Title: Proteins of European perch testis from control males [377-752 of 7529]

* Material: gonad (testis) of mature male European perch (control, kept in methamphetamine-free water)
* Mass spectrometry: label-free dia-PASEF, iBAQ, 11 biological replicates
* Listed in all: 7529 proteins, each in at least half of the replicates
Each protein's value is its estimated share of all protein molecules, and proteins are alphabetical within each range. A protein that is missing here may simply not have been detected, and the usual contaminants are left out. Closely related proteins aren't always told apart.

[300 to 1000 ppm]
* A0A484CDU1 60S ribosomal protein L7a
* A0A484CHA6 Large ribosomal subunit protein uL14
* A0A484DLZ5 Succinate--CoA ligase
* A0A484DPD5 Proteasome subunit beta
* A0A484DPN6 Cytochrome c oxidase subunit 4
* A0A6A5DNB9 ATP synthase subunit gamma
* A0A6A5DPU5 Mitochondrial import receptor subunit TOM22 homolog
* A0A6A5DPU9 Chibby homolog 1
* A0A6A5DS01 Erlin-1
* A0A6A5DVB0 Ropporin-1-like protein
* A0A6A5DYS6 phosphoenolpyruvate carboxykinase (GTP)
* A0A6A5E119 NIF3-like protein 1
* A0A6A5E1M0 DM10 domain-containing protein
* A0A6A5E5H9 ATP-citrate synthase
* A0A6A5E6F5 Propionyl-CoA carboxylase beta chain, mitochondrial
* A0A6A5E8W7 40S ribosomal protein SA
* A0A6A5E8Z2 peptidylprolyl isomerase
* A0A6A5EBC7 Tubulin beta chain
* A0A6A5EBH6 Catalase
* A0A6A5ED05 Cyclic nucleotide-binding domain-containing protein
* A0A6A5EFU1 lysozyme
* A0A6A5EGZ1 Dynein regulatory complex subunit 2
* A0A6A5EHS4 T-complex protein 1 subunit theta
* A0A6A5EIR5 Barrier-to-autointegration factor
* A0A6A5EJB4 Exonuclease domain-containing protein
* A0A6A5ELI9 Enoyl reductase (ER) domain-containing protein
* A0A6A5EM50 Small ribosomal subunit protein uS13
* A0A6A5EP07 Endoplasmic reticulum transmembrane protein
* A0A6A5ERY8 Membrane-organizing extension spike protein
* A0A6A5EY68 Tr-type G domain-containing protein
* A0A6A5EYC6 Selenoprotein J
* A0A6A5EYP0 6-phosphogluconolactonase
* A0A6A5EZG9 UMP-CMP kinase
* A0A6A5F3N5 thioredoxin-dependent peroxiredoxin
* A0A6A5F4G8 Small ribosomal subunit protein eS19
* A0A6A5F670 BCL2 like 13
* A0A6A5F859 FBA domain-containing protein
* A0A6A5FA95 3-methyl-2-oxobutanoate dehydrogenase (2-methylpropanoyl-transferring)
* A0A6A5FAI8 FXYD domain-containing ion transport regulator
* A0A6A5FCK6 ATP synthase subunit alpha
* A0A6A5FD59 Alkaline phosphatase
* A0A6A5FEK0 Electron transfer flavoprotein subunit alpha
* A0A6A5FIF3 Dynamin-type G domain-containing protein
* A0A6A5FK27 phosphopyruvate hydratase
* A0A6A5FKD9 Small nuclear ribonucleoprotein E
* A0A6A5FL58 Transmembrane protein 230
* A0A6A5FPA9 Large ribosomal subunit protein uL11
* A0A6A5FPH8 Dipeptidyl peptidase 1
* A0A6A5FSB3 PDZ and LIM domain protein 3
* EPR50_G00023780 Galectin
* EPR50_G00032340 C2H2-type domain-containing protein
* EPR50_G00104900 F5/8 type C domain-containing protein
* EPR50_G00113920 Myosin light chain kinase
* EPR50_G00119800 TCTP domain-containing protein
* EPR50_G00128410 Coiled-coil domain-containing protein 39
* EPR50_G00133070 Dynein heavy chain tail domain-containing protein
* PFLUV_G00006060 Anaphylatoxin-like domain-containing protein
* PFLUV_G00011930 ODAD1 central coiled coil region domain-containing protein
* PFLUV_G00023950 Heat shock cognate 70
* PFLUV_G00028160 LTD domain-containing protein
* PFLUV_G00029300 C2 domain-containing protein
* PFLUV_G00069030 Cilia- and flagella-associated protein 157
* PFLUV_G00131430 VWFA domain-containing protein
* PFLUV_G00168970 Tetratricopeptide repeat protein 29
* PFLUV_G00175270 Ig-like domain-containing protein
* PFLUV_G00195120 Complement component 1 Q subcomponent-binding protein, mitochondrial
* PFLUV_G00236040 Enoyl reductase (ER) domain-containing protein

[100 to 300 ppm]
* A0A484BZS9 small monomeric GTPase
* A0A484C216 Voltage-dependent anion-selective channel protein 2
* A0A484C556 ribose-5-phosphate isomerase
* A0A484CAE1 RRM domain-containing protein
* A0A484CE88 Proteasome subunit beta
* A0A484CES1 Surfeit locus protein 4
* A0A484CF89 Voltage-dependent anion-selective channel protein 3
* A0A484CFT1 Elongation factor Tu
* A0A484CGD4 RRM domain-containing protein
* A0A484CJN8 Ig-like domain-containing protein
* A0A484CL35 RRM domain-containing protein
* A0A484CLA5 Ubiquitin carboxyl-terminal hydrolase 7
* A0A484CMN3 Flotillin
* A0A484CMT1 ADF-H domain-containing protein
* A0A484CP59 NADH dehydrogenase [ubiquinone] 1 alpha subcomplex subunit 2
* A0A484CPH1 Septin
* A0A484CQP9 3-dehydrosphinganine reductase
* A0A484CRX4 Pyruvate dehydrogenase E1 component subunit alpha
* A0A484CTP5 Integrin-linked protein kinase
* A0A484CWG6 GOLD domain-containing protein
* A0A484CWW5 Septin
* A0A484D037 Nucleolin
* A0A484D1N6 Nuclear pore complex protein Nup93
* A0A484D775 USP domain-containing protein
* A0A484D894 Large ribosomal subunit protein uL15/eL18 domain-containing protein
* A0A484DAF0 Ras-related protein Rab-35
* A0A484DB82 2-oxoglutarate dehydrogenase complex component E1
* A0A484DBC2 Phosphoglucomutase 5
* A0A484DDY2 Malic enzyme
* A0A484DF37 Ubiquitin-like domain-containing protein
* A0A484DGD0 Ras-related protein rab7
* A0A484DGU9 Isocitrate dehydrogenase
* A0A484DH51 2-oxoisovalerate dehydrogenase subunit alpha
* A0A484DHE2 Putative protein-lysine deacylase ABHD14B
* A0A484DHM3 N-ethylmaleimide-sensitive factor attachment protein alpha
* A0A484DIR2 Alpha-actinin-4
* A0A484DJP7 Signal peptidase complex subunit 2
* A0A6A5DLZ8 Actin-related protein 3
* A0A6A5DNA6 CYTH domain-containing protein
* A0A6A5DNC8 Nucleoporin 58
* A0A6A5DND7 Phosphatidylinositol 5-phosphate 4-kinase type-2 alpha
* A0A6A5DPS8 NHP2-like protein 1
* A0A6A5DQ64 E3 ubiquitin-protein ligase CHIP
* A0A6A5DRM1 Protein phosphatase 1 regulatory inhibitor subunit 1C
* A0A6A5DRY2 Aspartate aminotransferase
* A0A6A5DS38 ADF-H domain-containing protein
* A0A6A5DS92 Cilia- and flagella-associated protein 206
* A0A6A5DSB5 EF-hand domain-containing protein
* A0A6A5DSC5 Ras-related protein Rab-1A
* A0A6A5DT29 Cytochrome c oxidase subunit 7A2, mitochondrial
* A0A6A5DTE3 PITH domain-containing protein
* A0A6A5DTL9 Annexin
* A0A6A5DUZ7 T-complex protein 1 subunit zeta
* A0A6A5DVH6 vitamin-K-epoxide reductase (warfarin-sensitive)
* A0A6A5DVS2 Proteasome activator complex subunit 2
* A0A6A5DWC4 Septin-type G domain-containing protein
* A0A6A5DWE2 EF-hand domain-containing protein
* A0A6A5DWF4 Peptidase M16 N-terminal domain-containing protein
* A0A6A5DWU1 5'-nucleotidase
* A0A6A5DXC0 Nucleoside diphosphate kinase B
* A0A6A5DXM2 Serine/threonine-protein phosphatase
* A0A6A5DZF9 40S ribosomal protein S4
* A0A6A5E0C6 Proteasome subunit beta
* A0A6A5E0R5 Voltage-dependent calcium channel gamma-6 subunit
* A0A6A5E1A8 EF-hand domain-containing protein
* A0A6A5E1Z2 Caveolae associated protein 2b
* A0A6A5E3C2 protein disulfide-isomerase
* A0A6A5E3Q1 N-alpha-acetyltransferase 50
* A0A6A5E420 small monomeric GTPase
* A0A6A5E496 Ubiquitin-ribosomal protein eS31 fusion protein
* A0A6A5E4H4 Amidohydrolase-related domain-containing protein
* A0A6A5E4Q0 MPN domain-containing protein
* A0A6A5E546 Transmembrane protein 38B
* A0A6A5E582 BTB domain-containing protein
* A0A6A5E6J3 Stress-70 protein, mitochondrial
* A0A6A5E6N8 Dipeptidyl peptidase 3
* A0A6A5E777 Parvalbumin
* A0A6A5E781 2Fe-2S ferredoxin-type domain-containing protein
* A0A6A5E7A6 Enoyl reductase (ER) domain-containing protein
* A0A6A5E7F4 Mitochondrial import inner membrane translocase subunit
* A0A6A5E7H3 TOG domain-containing protein
* A0A6A5E7W0 Serine/threonine protein phosphatase 2A regulatory subunit
* A0A6A5E840 Calponin-homology (CH) domain-containing protein
* A0A6A5E8C8 acetyl-CoA C-acetyltransferase
* A0A6A5E8R8 Adenosine 5'-monophosphoramidase HINT1
* A0A6A5E8V2 Glucosamine-6-phosphate isomerase
* A0A6A5E975 Voltage-dependent anion-selective channel protein 2
* A0A6A5EA78 Translin-associated protein X
* A0A6A5EBS0 peptidylprolyl isomerase
* A0A6A5EBT4 Selenide, water dikinase 1
* A0A6A5EC22 BLUF domain-containing protein
* A0A6A5ECW5 L-lactate dehydrogenase
* A0A6A5ED22 Uncharacterized protein
* A0A6A5ED28 T-complex-associated-testis-expressed 1
* A0A6A5ED88 Uncharacterized protein
* A0A6A5ED98 TOG domain-containing protein
* A0A6A5EEG0 Protein disulfide-isomerase A6
* A0A6A5EEJ3 Uncharacterized protein
* A0A6A5EER1 Guanylate kinase-like domain-containing protein
* A0A6A5EET4 3-hydroxyisobutyrate dehydrogenase
* A0A6A5EF11 proton-translocating NAD(P)(+) transhydrogenase
* A0A6A5EF40 Calponin-homology (CH) domain-containing protein
* A0A6A5EF89 Cytochrome P450 2K1-like
* A0A6A5EFE5 Cytochrome c oxidase subunit
* A0A6A5EFI6 UV excision repair protein RAD23
* A0A6A5EFW9 Flotillin
* A0A6A5EG77 Lamin
* A0A6A5EGH6 EF-hand domain-containing protein
* A0A6A5EGV0 Large ribosomal subunit protein eL30
* A0A6A5EH62 Myosin tail domain-containing protein
* A0A6A5EI25 PCI domain-containing protein
* A0A6A5EI34 Dynein regulatory complex subunit 4
* A0A6A5EI50 Annexin
* A0A6A5EIQ0 Small monomeric GTPase
* A0A6A5EJ01 15-hydroxyprostaglandin dehydrogenase
* A0A6A5EJM8 AIG1-type G domain-containing protein
* A0A6A5EJS5 GRAM domain-containing protein
* A0A6A5EKA0 Serpin domain-containing protein
* A0A6A5EKA8 Cytochrome b5 heme-binding domain-containing protein
* A0A6A5EKL3 Large ribosomal subunit protein uL2
* A0A6A5EL98 PPIase cyclophilin-type domain-containing protein
* A0A6A5ELA6 Dynein regulatory complex protein 1
* A0A6A5ELI5 ATP synthase subunit f, mitochondrial
* A0A6A5ELS6 Large ribosomal subunit protein uL5
* A0A6A5ELX8 C-1-tetrahydrofolate synthase, cytoplasmic
* A0A6A5EMH4 ATP synthase subunit d, mitochondrial
* A0A6A5EMR3 Gelsolin
* A0A6A5EMV8 Peptidase M23 domain-containing protein
* A0A6A5EN12 cAMP-dependent protein kinase type II-alpha regulatory subunit
* A0A6A5EN51 LIM and SH3 domain protein 1
* A0A6A5ENW1 Prefoldin subunit 2
* A0A6A5ENZ6 U2A'/phosphoprotein 32 family A C-terminal domain-containing protein
* A0A6A5EPJ0 NADH dehydrogenase [ubiquinone] 1 alpha subcomplex subunit 10, mitochondrial
* A0A6A5EPS3 Eukaryotic initiation factor 4A-I
* A0A6A5EPW7 Proteasome subunit alpha type
* A0A6A5EQ91 Prefoldin subunit 1
* A0A6A5EQC0 long-chain-fatty-acid--CoA ligase
* A0A6A5EQM5 Uncharacterized protein
* A0A6A5EQX4 UBX domain-containing protein
* A0A6A5ES46 C2 domain-containing protein
* A0A6A5ES81 Dehydrogenase/reductase SDR family member 11
* A0A6A5ET24 Lipocalin/cytosolic fatty-acid binding domain-containing protein
* A0A6A5ET36 Mitochondrial carrier homolog 2
* A0A6A5ETL9 Ubiquitin carboxyl-terminal hydrolase
* A0A6A5ETT1 Small ribosomal subunit protein uS5
* A0A6A5ETW5 Argininosuccinate synthase
* A0A6A5ETX2 Glutaryl-CoA dehydrogenase, mitochondrial
* A0A6A5ETY8 Large ribosomal subunit protein eL24
* A0A6A5EUH1 Mitochondrial import inner membrane translocase subunit
* A0A6A5EUJ9 3-hydroxyisobutyryl-CoA hydrolase
* A0A6A5EUP1 Fumarate hydratase, mitochondrial
* A0A6A5EUP4 Tubulin gamma chain
* A0A6A5EUV9 Vesicle-trafficking protein SEC22b-B
* A0A6A5EUW2 Nucleoporin NUP53
* A0A6A5EVZ0 EF-hand domain-containing protein
* A0A6A5EWB9 Cilia- and flagella-associated protein 91
* A0A6A5EWH5 A kinase (PRKA) interacting protein 1
* A0A6A5EWY1 NADH dehydrogenase 1 subunit c2
* A0A6A5EX13 Sushi domain-containing protein
* A0A6A5EX34 Methylcrotonoyl-CoA carboxylase subunit alpha, mitochondrial
* A0A6A5EX77 Protein FAM183A
* A0A6A5F020 Apolipoprotein A-IV a
* A0A6A5F0D6 NADH dehydrogenase [ubiquinone] 1 beta subcomplex subunit 7
* A0A6A5F1I4 Ig-like domain-containing protein
* A0A6A5F1X7 EF-hand domain-containing protein
* A0A6A5F234 Hypoxanthine phosphoribosyltransferase
* A0A6A5F256 PLD phosphodiesterase domain-containing protein
* A0A6A5F2P8 Large ribosomal subunit protein uL29
* A0A6A5F3W3 LIM zinc-binding domain-containing protein
* A0A6A5F452 S-(hydroxymethyl)glutathione dehydrogenase
* A0A6A5F487 UBX domain-containing protein 4
* A0A6A5F4Q9 26S proteasome regulatory subunit 6B
* A0A6A5F562 EF-hand domain-containing protein
* A0A6A5F582 Ubiquitin carboxyl-terminal hydrolase
* A0A6A5F5S8 cGMP-dependent protein kinase interacting domain-containing protein
* A0A6A5F5W7 Ras-related protein Rab-8A
* A0A6A5F5X0 Small ribosomal subunit protein uS15
* A0A6A5F768 Ubiquitin fusion degradation protein 1 homolog
* A0A6A5F7N7 Ubiquitin-conjugating enzyme E2 variant 2
* A0A6A5F811 ADF-H domain-containing protein
* A0A6A5F8D3 DEUBAD domain-containing protein
* A0A6A5F8D4 c-Myc-binding protein
* A0A6A5F8S7 C-mannosyltransferase DPY19L1
* A0A6A5F950 glycerophosphocholine cholinephosphodiesterase
* A0A6A5F9P1 Uncharacterized protein
* A0A6A5FA61 Uncharacterized protein
* A0A6A5FAD3 SUEL-type lectin domain-containing protein
* A0A6A5FAM1 Dihydrolipoyl dehydrogenase
* A0A6A5FAM6 Aromatic-L-amino-acid decarboxylase
* A0A6A5FAT4 Stathmin-4
* A0A6A5FB52 Protein transport protein Sec61 subunit beta
* A0A6A5FB99 Phosphatidylethanolamine-binding protein 1
* A0A6A5FBB4 Histone H2A
* A0A6A5FBF9 Prostaglandin E synthase 2
* A0A6A5FC14 Metallo-beta-lactamase domain-containing protein
* A0A6A5FC55 AAA+ ATPase domain-containing protein
* A0A6A5FCN2 EF-hand domain-containing protein
* A0A6A5FD78 Cathepsin D
* A0A6A5FDB8 Succinate dehydrogenase [ubiquinone] flavoprotein subunit, mitochondrial
* A0A6A5FE81 C2H2-type domain-containing protein
* A0A6A5FEZ6 60S ribosomal protein L13
* A0A6A5FF40 Dolichyl-diphosphooligosaccharide--protein glycosyltransferase subunit 1
* A0A6A5FFA7 Cathepsin K
* A0A6A5FFB5 Prostaglandin E synthase 3
* A0A6A5FG45 Septin
* A0A6A5FG71 Band 7 domain-containing protein
* A0A6A5FGS4 Nuclear casein kinase and cyclin-dependent kinase substrate 1a
* A0A6A5FGT2 Glucose-6-phosphate 1-dehydrogenase
* A0A6A5FHD5 Large ribosomal subunit protein eL6
* A0A6A5FHP7 RIIa domain-containing protein
* A0A6A5FI59 Serpin domain-containing protein
* A0A6A5FJ62 Cysteine and glycine-rich protein 1
* A0A6A5FJH7 6-phosphogluconate dehydrogenase, decarboxylating
* A0A6A5FJJ9 MYND-type domain-containing protein
* A0A6A5FJT6 Actin-related protein 2/3 complex subunit 4
* A0A6A5FM27 Tubulin beta chain
* A0A6A5FM53 BIG2 domain-containing protein
* A0A6A5FML8 Thioredoxin domain-containing protein 17
* A0A6A5FN22 NSFL1 cofactor p47
* A0A6A5FNV0 Programmed cell death protein 5
* A0A6A5FP76 F-actin-capping protein subunit beta
* A0A6A5FPZ6 Xaa-Pro aminopeptidase 1
* A0A6A5FQ00 Dynein light chain roadblock
* A0A6A5FRM8 ADP/ATP translocase
* A0A6A5FS12 Uncharacterized protein
* A0A6A5FS47 Small ribosomal subunit protein uS8
* A0A6A5FSQ8 NADH dehydrogenase [ubiquinone] iron-sulfur protein 8, mitochondrial
* A7UIU8 40S ribosomal protein S7
* A7XLX5 60S acidic ribosomal protein P0
* calm Calmodulin
* EPR50_G00015070 AFP-like domain-containing protein
* EPR50_G00041650 Vesicle-associated membrane protein 3
* EPR50_G00065310 Ubiquitin carboxyl-terminal hydrolase MINDY
* EPR50_G00072720 Tubulin alpha chain
* EPR50_G00148070 Cytosolic non-specific dipeptidase
* EPR50_G00156260 GDP-L-fucose synthase
* EPR50_G00181310 Malate dehydrogenase
* EPR50_G00209840 Amidohydrolase-related domain-containing protein
* EPR50_G00210440 Charged multivesicular body protein 6
* EPR50_G00212370 PPM-type phosphatase domain-containing protein
* EPR50_G00235750 small monomeric GTPase
* EPR50_G00243650 Peptidase M3A/M3B catalytic domain-containing protein
* PFLUV_G00002650 Uncharacterized protein
* PFLUV_G00007680 Cilia- and flagella-associated protein 52
* PFLUV_G00021960 NIPSNAP domain-containing protein
* PFLUV_G00026560 Cadherin domain-containing protein
* PFLUV_G00040240 Dynein heavy chain 1, axonemal
* PFLUV_G00054230 Basement membrane-specific heparan sulfate proteoglycan core protein
* PFLUV_G00057240 AAA+ ATPase domain-containing protein
* PFLUV_G00060550 ODAD1 central coiled coil region domain-containing protein
* PFLUV_G00069870 Dynein regulatory complex protein 10
* PFLUV_G00070930 Cilia- and flagella-associated protein 251
* PFLUV_G00075380 Cilia- and flagella-associated protein 157
* PFLUV_G00077090 Serpin domain-containing protein
* PFLUV_G00088990 Thioredoxin domain-containing protein
* PFLUV_G00091520 CKLF-like MARVEL transmembrane domain-containing protein 6
* PFLUV_G00092280 Methanethiol oxidase
* PFLUV_G00094300 Ubiquitin-like domain-containing protein
* PFLUV_G00105700 Thimet oligopeptidase
* PFLUV_G00110180 RRM domain-containing protein
* PFLUV_G00111540 Choline transporter-like protein
* PFLUV_G00114230 Cystatin domain-containing protein
* PFLUV_G00114250 Cystatin domain-containing protein
* PFLUV_G00114370 Flavin-containing monooxygenase
* PFLUV_G00114470 Uncharacterized protein
* PFLUV_G00115000 Centrosomal protein of 135 kDa
* PFLUV_G00120710 Annexin
* PFLUV_G00126290 CH-like domain-containing protein
* PFLUV_G00126430 Electron transfer flavoprotein-ubiquinone oxidoreductase
* PFLUV_G00132810 Coiled-coil domain-containing protein 39
* PFLUV_G00138940 F-box domain-containing protein
* PFLUV_G00144010 VWFA domain-containing protein
* PFLUV_G00154280 AAA+ ATPase domain-containing protein
* PFLUV_G00160980 Uncharacterized protein
* PFLUV_G00161070 Lipocalin/cytosolic fatty-acid binding domain-containing protein
* PFLUV_G00162550 BolA-like protein 2
* PFLUV_G00163580 FHA domain-containing protein
* PFLUV_G00164760 Sperm-associated antigen 17
* PFLUV_G00169340 Ig-like domain-containing protein
* PFLUV_G00171520 Profilin
* PFLUV_G00172610 Myosin-9
* PFLUV_G00176820 heme oxygenase (biliverdin-producing)
* PFLUV_G00179510 2',3'-cyclic-nucleotide 3'-phosphodiesterase
* PFLUV_G00190990 HMG box domain-containing protein
* PFLUV_G00193720 Transgelin
* PFLUV_G00197310 IF rod domain-containing protein
* PFLUV_G00198560 Cilia- and flagella-associated protein 44
* PFLUV_G00198690 Complement component C6
* PFLUV_G00201490 MORN repeat-containing protein 3
* PFLUV_G00204110 Beta-hexosaminidase
* PFLUV_G00204290 Complement component C9
* PFLUV_G00206130 Proteasome subunit beta
* PFLUV_G00213530 AAA+ ATPase domain-containing protein
* PFLUV_G00213660 Calpain catalytic domain-containing protein
* PFLUV_G00214070 Superoxide dismutase
* PFLUV_G00217250 Cilia- and flagella-associated protein 61 N-terminal domain-containing protein
* PFLUV_G00220700 Cadherin-like beta sandwich domain-containing protein
* PFLUV_G00222310 Glutathione S-transferase omega
* PFLUV_G00224770 Prosaposin
* PFLUV_G00231390 Receptor expression-enhancing protein
* PFLUV_G00239060 Isocitrate dehydrogenase
* PFLUV_G00257520 Kinesin-like protein
* PFLUV_G00262950 NADH-cytochrome b5 reductase
* PFLUV_G00265460 MORN repeat-containing protein 2
* PFLUV_G00266590 Nudix hydrolase domain-containing protein
* PFLUV_G00270700 C2H2-type domain-containing protein
* PFLUV_G00277060 Elongation factor 1-beta
* PFLUV_G00277460 Prothrombin
* SIRT5 NAD-dependent protein deacylase sirtuin-5, mitochondrial